Homo sapiens APOBEC2 (C->U-editing enzyme APOBEC-2) [Q9Y235]

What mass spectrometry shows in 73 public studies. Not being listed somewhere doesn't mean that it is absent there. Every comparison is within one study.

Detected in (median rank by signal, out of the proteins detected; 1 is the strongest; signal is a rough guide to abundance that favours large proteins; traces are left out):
skeletal muscle fibers	no. 130 of 2400 (3 studies, 120 to 620)
type 2 skeletal muscle fibers	no. 120 of 1900 (1 study)
type 1 skeletal muscle fibers	no. 140 of 1900 (1 study)
skeletal muscle	no. 150 of 2200 (13 studies, middle half 100 to 170)
cardiac organoids	no. 330 of 5200 (2 studies, 170 to 490)
muscle-tendon tissue	no. 290 of 3000 (1 study)
right ventricle myocardium	no. 270 of 2600 (1 study)
soleus muscle	no. 460 of 4700 (2 studies, 130 to 780)
left ventricle myocardium	no. 370 of 2700 (3 studies, 170 to 650)
interventricular septum	no. 570 of 5400 (1 study)
left ventricle	no. 550 of 5000 (5 studies, 430 to 690)
pancreatic stroma	no. 410 of 2000 (1 study)
stem cell-derived cardiomyocyte aggregates	no. 630 of 4000 (1 study)
heart	no. 700 of 4200 (3 studies, 330 to 810)
heart left ventricle	no. 600 of 3100 (5 studies, 330 to 1300)
iPSC-derived cardiomyocytes	no. 800 of 4600 (6 studies, 340 to 7000)
right atrial appendage	no. 800 of 3900 (1 study)
cardiac microtissue	no. 750 of 3300 (1 study)
right atrium	no. 1100 of 5200 (2 studies, 980 to 1200)
left atrium	no. 1300 of 5300 (1 study)
pancreatic islets	no. 1600 of 5800 (2 studies, 1400 to 1700)
outer annulus fibrosus	no. 830 of 1500 (1 study)
myocardium	no. 1100 of 2800 (1 study)
iPSC-derived cardiac cells	no. 2000 of 6800 (1 study)
iPSC-derived cardioids	no. 1700 of 4600 (1 study)
left atrial appendage	no. 1300 of 2200 (1 study)
myotubes	no. 2000 of 4800 (1 study)
exocrine pancreas	no. 2200 of 5800 (2 studies, 1900 to 2500)
stem cell-derived islets	no. 2300 of 4700 (1 study)
midbrain organoids	no. 2700 of 6300 (1 study)
pancreas	no. 2600 of 5500 (2 studies, 2100 to 3100)
exocrine pancreas parenchyma	no. 4000 of 5900 (1 study)

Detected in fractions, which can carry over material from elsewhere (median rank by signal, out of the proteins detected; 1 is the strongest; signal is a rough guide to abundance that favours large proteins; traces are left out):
skeletal muscle, mitochondria-enriched fraction	no. 150 of 1100 (1 study)

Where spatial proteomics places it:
cytosol	iPSC-CMs

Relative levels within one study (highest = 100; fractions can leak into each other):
TANOUE cells 100, Kasumi-9 cells 96, P30-OHKUBO cells 55, MOLT-4 cells 29, down to COG-LL-402h cells 8

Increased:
testosterone, follistatin and myokine cocktail combined vs untreated, in human embryonic stem cell-derived skeletal muscle myotubes (GENEA016 line) differentiated in culture: 2.4-fold (n=3)
follistatin vs untreated, in human embryonic stem cell-derived skeletal muscle myotubes (GENEA016 line) differentiated in culture: 2.5-fold (n=3)
day 1 vs day 0 of neuronal differentiation, in H9 human embryonic stem cells differentiating into induced neurons by NGN2 induction: 12-fold (n=2)
day 2 vs day 0 of neuronal differentiation, in H9 human embryonic stem cells differentiating into induced neurons by NGN2 induction: 66-fold (n=2)
day 4 vs day 0 of neuronal differentiation, in H9 human embryonic stem cells differentiating into induced neurons by NGN2 induction: 180-fold (n=2)
day 6 vs day 0 of neuronal differentiation, in H9 human embryonic stem cells differentiating into induced neurons by NGN2 induction: 87-fold (n=2); this study has 3 more such comparisons
day 60 vs day 5 of maturation, wild type, in human iPSC-derived cardiomyocytes: 190-fold (n=3)
day 60 vs day 5 of maturation, cTnC D65A mutant, in human iPSC-derived cardiomyocytes: 85-fold (n=3)
day 3 vs day 0 of doxycycline-induced NGN3 differentiation, in human NGN3-inducible iPSC-derived neurons (NGN3m line) differentiated in culture: quantified only in Day 3 (n=3)
differentiation day 2 (48 h) vs proliferating myoblasts (day -1), in immortalized human KM155C25 skeletal muscle satellite cells: 2.3-fold (n=3)
differentiation day 3 (72 h) vs proliferating myoblasts (day -1), in immortalized human KM155C25 skeletal muscle satellite cells: 5.1-fold (n=3)
differentiation day 4 (96 h) vs proliferating myoblasts (day -1), in immortalized human KM155C25 skeletal muscle satellite cells: 7.8-fold (n=3)
IGF1 supplementation vs none, day 10 of differentiation, in primary human myotubes differentiated in culture from skeletal muscle myoblasts in serum-free medium: 1.7-fold (n=4)
day 10 vs day 1 of differentiation, without IGF1, in primary human myotubes differentiated in culture from skeletal muscle myoblasts in serum-free medium: 3.4-fold (n=4)
day 10 vs day 1 of differentiation, with IGF1, in primary human myotubes differentiated in culture from skeletal muscle myoblasts in serum-free medium: 5.5-fold (n=4)
etoposide-resistant WERI-ETOR vs parental WERI-RB1, in human WERI-RB1 retinoblastoma cells: 2.3-fold (n=5)

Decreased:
term vs second trimester gestation, in extracellular vesicles isolated from human amniotic fluid: quantified only in Second trimester (n=6)
INCB054329 vs vehicle in DSP-corrected organoids, in human pluripotent stem cell-derived cardiac organoids (DM-matured) with corrected DSP gene: 1.7-fold (n=4)
neoplastic parenchyma vs histologically healthy acinar parenchyma, in microdissected parenchymal regions of pancreas from pancreatic ductal adenocarcinoma patients: 11-fold (n=9)
day 5 vs day 3 of doxycycline-induced NGN3 differentiation, in human NGN3-inducible iPSC-derived neurons (NGN3m line) differentiated in culture: 1.7-fold (n=3)
HFrEF with right ventricular dysfunction vs non-failing donor hearts, in right ventricular myocardium of human hearts: 1.5-fold (n=10)
long-term endurance training vs untrained, in men, in vastus lateralis skeletal muscle of adult men: 1.3-fold (n=9)

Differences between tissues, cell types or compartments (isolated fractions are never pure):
ductal organoids vs exocrine tissue, in Homo sapiens: quantified only in Exocrine tissue (n=2)
islets vs exocrine tissue, non-pregnant, in Homo sapiens: 2.1-fold higher (n=6)